Protein content of B cells flow-sorted from human peripheral blood (rows 1–392 of 1964)

B cells were sorted by fluorescence-activated cell sorting from human peripheral blood mononuclear cells that had been rested briefly in culture. B cells are the antibody-producing lymphocytes. They carry the B-cell receptor and present antigen on HLA class II molecules.

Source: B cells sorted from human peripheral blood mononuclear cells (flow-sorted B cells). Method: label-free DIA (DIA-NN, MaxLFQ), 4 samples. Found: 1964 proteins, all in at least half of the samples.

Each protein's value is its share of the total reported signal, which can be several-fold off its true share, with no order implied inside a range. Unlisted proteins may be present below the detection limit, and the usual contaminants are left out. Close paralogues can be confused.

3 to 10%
Actin, cytoplasmic 1 (ACTB/ACTG1); Histone H1.4 (H1-4); Histone H2A type 2-C (H2AC20/H2AC18); Histone H2B type 1-K (H2BC12/H2BC4); Histone H3-7 (H3-7); Histone H4 (H4C1).

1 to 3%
Coronin-1A (CORO1A); Histone H1.5 (H1-5); Histone H3.1 (H3C1/H3-3A/H3C15); Profilin-1 (PFN1); Polyubiquitin-B (UBB/UBC/RPS27A/…).

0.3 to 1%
Fructose-bisphosphate aldolase A (ALDOA); Annexin A6 (ANXA6); Rho GDP-dissociation inhibitor 2 (ARHGDIB); Cofilin-1 (CFL1); Elongation factor 1-alpha 1 (EEF1A1/EEF1A1P5); Glyceraldehyde-3-phosphate dehydrogenase (GAPDH); Histone H2B type 1-O (H2BC17/H2BC3); Heterogeneous nuclear ribonucleoproteins A2/B1 (HNRNPA2B1); Heterogeneous nuclear ribonucleoproteins C1/C2 (HNRNPC); Heterogeneous nuclear ribonucleoprotein K (HNRNPK); Heat shock protein HSP 90-alpha (HSP90AA1); Plastin-2 (LCP1); Lamin-B1 (LMNB1); Peptidyl-prolyl cis-trans isomerase A (PPIA); Activated RNA polymerase II transcriptional coactivator p15 (SUB1); Lamina-associated polypeptide 2, isoform alpha (TMPO); Triosephosphate isomerase (TPI1); Tubulin alpha-4A chain (TUBA4A); Vimentin (VIM).
14-3-3 protein beta/alpha (YWHAB); 14-3-3 protein zeta/delta (YWHAZ).

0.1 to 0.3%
ATP-citrate synthase (ACLY); Aconitate hydratase, mitochondrial (ACO2); Actin-related protein 3 (ACTR3); Acidic leucine-rich nuclear phosphoprotein 32 family member A (ANP32A); DNA repair nuclease/redox regulator APEX1 (APEX1); Actin-related protein 2/3 complex subunit 4 (ARPC4); ATP synthase F(1) complex subunit alpha, mitochondrial (ATP5F1A); ATP synthase F(1) complex subunit beta, mitochondrial (ATP5F1B); Calreticulin (CALR); Adenylyl cyclase-associated protein 1 (CAP1); Macrophage-capping protein (CAPG); F-actin-capping protein subunit alpha-1 (CAPZA1); HLA class II histocompatibility antigen gamma chain (CD74); Chloride intracellular channel protein 1 (CLIC1).
Clathrin interactor 1 (CLINT1); Citrate synthase, mitochondrial (CS); Desmoplakin (DSP); Elongation factor 2 (EEF2); Alpha-enolase (ENO1); Ezrin (EZR); RNA-binding protein FUS (FUS); Rab GDP dissociation inhibitor beta (GDI2); Guanine nucleotide-binding protein G(i) subunit alpha-2 (GNAI2); Guanine nucleotide-binding protein G(I)/G(S)/G(T) subunit beta-1 (GNB1/GNB2); Glutathione S-transferase omega-1 (GSTO1); Histone H2A type 2-B (H2AC21); HLA class I histocompatibility antigen, B alpha chain (HLA-B); High mobility group protein HMG-I/HMG-Y (HMGA1).
High mobility group protein B1 (HMGB1); Heterogeneous nuclear ribonucleoprotein A1 (HNRNPA1); Heterogeneous nuclear ribonucleoprotein A3 (HNRNPA3); Heterogeneous nuclear ribonucleoprotein D0 (HNRNPD); Heterogeneous nuclear ribonucleoprotein D-like (HNRNPDL); Heterogeneous nuclear ribonucleoprotein U (HNRNPU); Heat shock protein HSP 90-beta (HSP90AB1); Endoplasmin (HSP90B1); Endoplasmic reticulum chaperone BiP (HSPA5); Heat shock cognate 71 kDa protein (HSPA8); 60 kDa heat shock protein, mitochondrial (HSPD1); Gamma-interferon-inducible protein 16 (IFI16); LIM and SH3 domain protein 1 (LASP1); L-lactate dehydrogenase A chain (LDHA).
L-lactate dehydrogenase B chain (LDHB); Lymphocyte-specific protein 1 (LSP1); Malate dehydrogenase, cytoplasmic (MDH1); Malate dehydrogenase, mitochondrial (MDH2); Moesin (MSN); Myosin-9 (MYH9); Myosin regulatory light chain 12B (MYL12B/MYL12A); Myosin light polypeptide 6 (MYL6); Nucleolin (NCL); Nucleophosmin (NPM1); Poly [ADP-ribose] polymerase 1 (PARP1); Poly(rC)-binding protein 1 (PCBP1); Protein disulfide-isomerase A3 (PDIA3); Phosphatidylethanolamine-binding protein 1 (PEBP1).
Phosphoglycerate kinase 1 (PGK1); Pyruvate kinase PKM (PKM); Peroxiredoxin-1 (PRDX1); Tyrosine-protein phosphatase non-receptor type 6 (PTPN6); Ras-related C3 botulinum toxin substrate 2 (RAC2); GTP-binding nuclear protein Ran (RAN); Large ribosomal subunit protein eL22 (RPL22); Large ribosomal subunit protein uL2 (RPL8); Small ribosomal subunit protein uS11 (RPS14); Small ribosomal subunit protein uS3 (RPS3); Small ribosomal subunit protein uS2 (RPSA); Splicing factor, proline- and glutamine-rich (SFPQ); Solute carrier family 25 member 3 (SLC25A3); ADP/ATP translocase 2 (SLC25A5).
Superoxide dismutase [Cu-Zn] (SOD1); Syntaxin-7 (STX7); Small ubiquitin-related modifier 2 (SUMO2); Transgelin-2 (TAGLN2); Transaldolase (TALDO1); Transketolase (TKT); Transcription intermediary factor 1-beta (TRIM28); Tubulin alpha-1A chain (TUBA1A); Tubulin beta chain (TUBB); Thioredoxin (TXN); X-ray repair cross-complementing protein 6 (XRCC6).

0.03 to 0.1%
Actin-related protein 2 (ACTR2); Neuroblast differentiation-associated protein AHNAK (AHNAK); Adenylate kinase 2, mitochondrial (AK2); Aldo-keto reductase family 1 member B1 (AKR1B1); 4-trimethylaminobutyraldehyde dehydrogenase (ALDH9A1); Arachidonate 5-lipoxygenase-activating protein (ALOX5AP); Acidic leucine-rich nuclear phosphoprotein 32 family member B (ANP32B); Annexin A11 (ANXA11); Annexin A2 (ANXA2); Annexin A4 (ANXA4); Annexin A5 (ANXA5); Acylamino-acid-releasing enzyme (APEH); Adenine phosphoribosyltransferase (APRT); ADP-ribosylation factor 3 (ARF3/ARF1); Rho GDP-dissociation inhibitor 1 (ARHGDIA); Actin-related protein 2/3 complex subunit 1B (ARPC1B).
Actin-related protein 2/3 complex subunit 2 (ARPC2); Actin-related protein 2/3 complex subunit 3 (ARPC3); Actin-related protein 2/3 complex subunit 5 (ARPC5); Bifunctional purine biosynthesis protein ATIC (ATIC); Sarcoplasmic/endoplasmic reticulum calcium ATPase 2 (ATP2A2); Sarcoplasmic/endoplasmic reticulum calcium ATPase 3 (ATP2A3); Zinc-alpha-2-glycoprotein (AZGP1); Brain acid soluble protein 1 (BASP1); Mitotic checkpoint protein BUB3 (BUB3); Complement component 1 Q subcomponent-binding protein, mitochondrial (C1QBP); Calmodulin-1 (CALM1/CALM2/CALM3); Calcium/calmodulin-dependent protein kinase type II subunit delta (CAMK2D); Calpain-1 catalytic subunit (CAPN1); F-actin-capping protein subunit beta (CAPZB); Catalase (CAT); T-complex protein 1 subunit beta (CCT2).
T-complex protein 1 subunit delta (CCT4); T-complex protein 1 subunit epsilon (CCT5); T-complex protein 1 subunit zeta (CCT6A); T-complex protein 1 subunit theta (CCT8); Cell division control protein 42 homolog (CDC42); Charged multivesicular body protein 4b (CHMP4B); Creatine kinase M-type (CKM); Clathrin heavy chain 1 (CLTC); Cytosolic non-specific dipeptidase (CNDP2); Calponin-2 (CNN2); Coactosin-like protein (COTL1); Cytochrome c oxidase subunit 4 isoform 1, mitochondrial (COX4I1); Tyrosine-protein kinase CSK (CSK); Cathepsin D (CTSD); DAZ-associated protein 1 (DAZAP1); Drebrin-like protein (DBNL).
Probable ATP-dependent RNA helicase DDX17 (DDX17); Spliceosome RNA helicase DDX39B (DDX39B); 2,4-dienoyl-CoA reductase [(3E)-enoyl-CoA-producing], mitochondrial (DECR1); DENN domain-containing protein 1A (DENND1A); ATP-dependent RNA helicase A (DHX9); Dihydrolipoyllysine-residue acetyltransferase component of pyruvate dehydrogenase complex, mitochondrial (DLAT); DnaJ homolog subfamily C member 8 (DNAJC8); Elongation factor 1-delta (EEF1D); Elongation factor 1-gamma (EEF1G); EH domain-containing protein 4 (EHD4); Eukaryotic translation initiation factor 3 subunit G (EIF3G); Eukaryotic initiation factor 4A-I (EIF4A1); Eukaryotic initiation factor 4A-III (EIF4A3); Eukaryotic translation initiation factor 4B (EIF4B); Eukaryotic translation initiation factor 5A-1 (EIF5A); Eukaryotic translation initiation factor 6 (EIF6).
ELAV-like protein 1 (ELAVL1); Endoplasmic reticulum resident protein 29 (ERP29); S-formylglutathione hydrolase (ESD); Electron transfer flavoprotein subunit alpha, mitochondrial (ETFA); RNA-binding protein EWS (EWSR1); rRNA 2'-O-methyltransferase fibrillarin (FBL); Tyrosine-protein kinase Fer (FER); Fumarate hydratase, mitochondrial (FH); Peptidyl-prolyl cis-trans isomerase FKBP1A (FKBP1A); Filamin-A (FLNA); Far upstream element-binding protein 1 (FUBP1); Glucose-6-phosphate 1-dehydrogenase (G6PD); Neutral alpha-glucosidase AB (GANAB); Glutamine amidotransferase-like class 1 domain-containing protein 3, mitochondrial (GATD3); Gamma-glutamylcyclotransferase (GGCT); Glutamate dehydrogenase 1, mitochondrial (GLUD1).
Golgin subfamily A member 3 (GOLGA3); Glucose-6-phosphate isomerase (GPI); Growth factor receptor-bound protein 2 (GRB2); Glutathione reductase, mitochondrial (GSR); Glutathione S-transferase P (GSTP1); Histone H2A.Z (H2AZ1/H2AZ2); Trifunctional enzyme subunit beta, mitochondrial (HADHB); Hematopoietic lineage cell-specific protein (HCLS1); Hepatoma-derived growth factor (HDGF); Beta-hexosaminidase subunit alpha (HEXA); HLA class I histocompatibility antigen, A alpha chain (HLA-A); HLA class II histocompatibility antigen, DO beta chain (HLA-DOB); HLA class II histocompatibility antigen, DR alpha chain (HLA-DRA); HLA class II histocompatibility antigen, DRB1 beta chain (HLA-DRB1); High mobility group protein B2 (HMGB2); Non-histone chromosomal protein HMG-14 (HMGN1).
Non-histone chromosomal protein HMG-17 (HMGN2); Heterogeneous nuclear ribonucleoprotein A0 (HNRNPA0); Heterogeneous nuclear ribonucleoprotein F (HNRNPF); Heterogeneous nuclear ribonucleoprotein H (HNRNPH1); Heterogeneous nuclear ribonucleoprotein L (HNRNPL); Heterogeneous nuclear ribonucleoprotein M (HNRNPM); Heterogeneous nuclear ribonucleoprotein R (HNRNPR); Heterogeneous nuclear ribonucleoprotein U-like protein 2 (HNRNPUL2); Heterochromatin protein 1-binding protein 3 (HP1BP3); Stress-70 protein, mitochondrial (HSPA9); 10 kDa heat shock protein, mitochondrial (HSPE1); Voltage-gated hydrogen channel 1 (HVCN1); Isocitrate dehydrogenase [NAD] subunit alpha, mitochondrial (IDH3A); Pro-interleukin-16 (IL16); Ras GTPase-activating-like protein IQGAP1 (IQGAP1); Junction plakoglobin (JUP).
KH domain-containing, RNA-binding, signal transduction-associated protein 1 (KHDRBS1); Far upstream element-binding protein 2 (KHSRP); Importin subunit beta-1 (KPNB1); Lysosome-associated membrane glycoprotein 1 (LAMP1); Delta(14)-sterol reductase LBR (LBR); Galectin-7 (LGALS7); Lamin-B2 (LMNB2); Leukotriene A-4 hydrolase (LTA4H); Tyrosine-protein kinase Lyn (LYN); Lysozyme C (LYZ); Core histone macro-H2A.1 (MACROH2A1); Protein mago nashi homolog (MAGOH/MAGOHB); Myristoylated alanine-rich C-kinase substrate (MARCKS); Matrin-3 (MATR3); Methyl-CpG-binding protein 2 (MECP2); B-lymphocyte antigen CD20 (MS4A1).
Cytochrome c oxidase subunit 2 (MT-CO2); Myotrophin (MTPN); Nucleoside diphosphate kinase 3 (NME3); Nucleolar protein 10 (NOL10); Nucleolar protein 58 (NOP58); NSFL1 cofactor p47 (NSFL1C); Nuclear pore complex protein Nup205 (NUP205); Proliferation-associated protein 2G4 (PA2G4); Phosphofurin acidic cluster sorting protein 1 (PACS1); Platelet-activating factor acetylhydrolase IB subunit alpha1 (PAFAH1B3); Parkinson disease protein 7 (PARK7); Poly(rC)-binding protein 2 (PCBP2); Programmed cell death protein 4 (PDCD4); PDZ and LIM domain protein 1 (PDLIM1); Phosphoglycerate mutase 1 (PGAM1); 6-phosphogluconate dehydrogenase, decarboxylating (PGD).
Phosphopentomutase (PGM2); Prohibitin 1 (PHB1); Prohibitin-2 (PHB2); Plakophilin-1 (PKP1); Plectin (PLEC); Peptidyl-prolyl cis-trans isomerase B (PPIB); Peroxiredoxin-2 (PRDX2); Thioredoxin-dependent peroxide reductase, mitochondrial (PRDX3); Peroxiredoxin-5, mitochondrial (PRDX5); DNA-dependent protein kinase catalytic subunit (PRKDC); Pre-mRNA-processing factor 19 (PRPF19); Proteasome subunit alpha type-1 (PSMA1); Proteasome subunit alpha type-4 (PSMA4); Proteasome subunit alpha type-6 (PSMA6); Proteasome subunit alpha type-7 (PSMA7); Proteasome subunit beta type-1 (PSMB1).
Proteasome subunit beta type-9 (PSMB9); Proteasome activator complex subunit 1 (PSME1); Proteasome activator complex subunit 2 (PSME2); Polypyrimidine tract-binding protein 1 (PTBP1); Prostaglandin E synthase 3 (PTGES3); Prothymosin alpha (PTMA); Receptor-type tyrosine-protein phosphatase C (PTPRC); Ras-related protein Rab-11B (RAB11B); Ras-related protein Rab-1B (RAB1B); Ras-related protein Rab-5C (RAB5C); Ras-related protein Rab-7a (RAB7A); Ras-related protein Rab-8B (RAB8B); Small ribosomal subunit protein RACK1 (RACK1); UV excision repair protein RAD23 homolog B (RAD23B); RNA-binding protein Raly (RALY); Ras-related protein Rap-1b (RAP1B).
Histone-binding protein RBBP4 (RBBP4); RNA-binding motif protein, X chromosome (RBMX); Protein RCC2 (RCC2); ATP-dependent DNA helicase Q1 (RECQL); Rho-related GTP-binding protein RhoG (RHOG); Ribonuclease inhibitor (RNH1); Large ribosomal subunit protein uL1 (RPL10A); Large ribosomal subunit protein uL5 (RPL11); Large ribosomal subunit protein uL11 (RPL12); Large ribosomal subunit protein eL13 (RPL13); Large ribosomal subunit protein uL13 (RPL13A); Large ribosomal subunit protein eL15 (RPL15); Large ribosomal subunit protein uL22 (RPL17); Large ribosomal subunit protein eL18 (RPL18); Large ribosomal subunit protein eL19 (RPL19); Large ribosomal subunit protein uL14 (RPL23).
Large ribosomal subunit protein uL23 (RPL23A); Large ribosomal subunit protein uL15 (RPL27A); Large ribosomal subunit protein eL28 (RPL28); Large ribosomal subunit protein eL29 (RPL29); Large ribosomal subunit protein uL3 (RPL3); Large ribosomal subunit protein eL30 (RPL30); Large ribosomal subunit protein eL31 (RPL31); Large ribosomal subunit protein eL33 (RPL35A); Large ribosomal subunit protein uL4 (RPL4); Large ribosomal subunit protein uL18 (RPL5); Large ribosomal subunit protein eL6 (RPL6); Large ribosomal subunit protein uL30 (RPL7); Large ribosomal subunit protein eL8 (RPL7A); Large ribosomal subunit protein uL10 (RPLP0); Small ribosomal subunit protein uS17 (RPS11); Small ribosomal subunit protein uS15 (RPS13).
Small ribosomal subunit protein uS9 (RPS16); Small ribosomal subunit protein uS13 (RPS18); Small ribosomal subunit protein eS19 (RPS19); Small ribosomal subunit protein uS5 (RPS2); Small ribosomal subunit protein uS10 (RPS20); Small ribosomal subunit protein uS12 (RPS23); Small ribosomal subunit protein eS25 (RPS25); Small ribosomal subunit protein eS26 (RPS26); Small ribosomal subunit protein eS1 (RPS3A); Small ribosomal subunit protein eS4, X isoform (RPS4X); Small ribosomal subunit protein uS7 (RPS5); Small ribosomal subunit protein eS6 (RPS6); Small ribosomal subunit protein eS7 (RPS7); Small ribosomal subunit protein eS8 (RPS8); Small ribosomal subunit protein uS4 (RPS9); Protein S100-A9 (S100A9).
SAP domain-containing ribonucleoprotein (SARNP); Succinate dehydrogenase [ubiquinone] flavoprotein subunit, mitochondrial (SDHA); Septin-7 (SEPTIN7); Septin-9 (SEPTIN9); Leukocyte elastase inhibitor (SERPINB1); Serpin B9 (SERPINB9); Protein SET (SET); Serine hydroxymethyltransferase, mitochondrial (SHMT2); Signal-induced proliferation-associated protein 1 (SIPA1); Staphylococcal nuclease domain-containing protein 1 (SND1); U5 small nuclear ribonucleoprotein 200 kDa helicase (SNRNP200); U1 small nuclear ribonucleoprotein A (SNRPA); Small nuclear ribonucleoprotein Sm D3 (SNRPD3); NHP2-like protein 1 (SNU13); Sorting nexin-2 (SNX2); Spectrin alpha chain, non-erythrocytic 1 (SPTAN1).
Serrate RNA effector molecule homolog (SRRT); Serine/arginine-rich splicing factor 1 (SRSF1); Serine/arginine-rich splicing factor 2 (SRSF2); Serine/arginine-rich splicing factor 3 (SRSF3); Serine/arginine-rich splicing factor 6 (SRSF6); Serine/arginine-rich splicing factor 7 (SRSF7); Lupus La protein (SSB); Single-stranded DNA-binding protein, mitochondrial (SSBP1); Translocon-associated protein subunit alpha (SSR1); Hsc70-interacting protein (ST13); Stress-induced-phosphoprotein 1 (STIP1); Switch-associated protein 70 (SWAP70); Synaptogyrin-2 (SYNGR2); Transcription elongation factor A protein 1 (TCEA1); T-cell leukemia/lymphoma protein 1A (TCL1A); T-complex protein 1 subunit alpha (TCP1).
Testin (TES); Transcription factor A, mitochondrial (TFAM); Talin-1 (TLN1); Translation machinery-associated protein 7 (TMA7); Tropomyosin alpha-3 chain (TPM3); Heat shock protein 75 kDa, mitochondrial (TRAP1); Tubulin beta-4B chain (TUBB4B); Elongation factor Tu, mitochondrial (TUFM); Ubiquitin-like modifier-activating enzyme 1 (UBA1); SUMO-conjugating enzyme UBC9 (UBE2I); Ubiquitin-conjugating enzyme E2 N (UBE2N); Cytochrome b-c1 complex subunit 2, mitochondrial (UQCRC2); Cytochrome b-c1 complex subunit Rieske, mitochondrial (UQCRFS1); Transitional endoplasmic reticulum ATPase (VCP); Non-selective voltage-gated ion channel VDAC1 (VDAC1); Non-selective voltage-gated ion channel VDAC2 (VDAC2).
Actin nucleation-promoting factor WAS (WAS); WD repeat-containing protein 1 (WDR1); X-ray repair cross-complementing protein 5 (XRCC5); Y-box-binding protein 1 (YBX1); 14-3-3 protein epsilon (YWHAE); 14-3-3 protein gamma (YWHAG); 14-3-3 protein theta (YWHAQ).

Histones dominate the top of the list, reflecting the large nucleus and scant cytoplasm of resting B cells. The B-cell scaffold protein BANK1 is detected, but at a low level.